## Putative NADH-dependent fumarate reductase (C4B63_15g18), Trypanosoma cruzi [A0A2V2VT04]

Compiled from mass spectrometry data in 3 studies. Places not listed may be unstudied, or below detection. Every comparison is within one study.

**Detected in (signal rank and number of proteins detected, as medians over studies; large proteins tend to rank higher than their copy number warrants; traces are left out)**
- cultured cells | #120 of 3200 (1 study)
- cultured cells (Trypanosoma cruzi with Rattus norvegicus) | #160 of 3100 (1 study)
- trypomastigotes | #230 of 2300 (1 study)

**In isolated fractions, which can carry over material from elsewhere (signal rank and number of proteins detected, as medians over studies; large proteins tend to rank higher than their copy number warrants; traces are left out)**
- cultured cells, soluble fraction | #53 of 2000 (1 study)

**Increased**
- cell-derived trypomastigotes vs epimastigotes, in Trypanosoma cruzi Sylvio X10 cell culture-derived trypomastigotes from infected H9-C2 cardiomyocyte cultures vs Trypanosoma cruzi Sylvio X10 epimastigotes from axenic culture: 2.1-fold (n=4)